# Macaca fascicularis LYPLA2 (palmitoyl-protein hydrolase)

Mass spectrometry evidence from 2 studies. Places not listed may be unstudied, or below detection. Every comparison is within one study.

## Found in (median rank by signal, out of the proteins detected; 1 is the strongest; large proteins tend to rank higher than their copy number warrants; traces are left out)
* liver  no. 1800 of 4300 (1 study)
* spinal cord  no. 2900 of 5200 (1 study)
* cerebral cortex  no. 3200 of 5300 (1 study)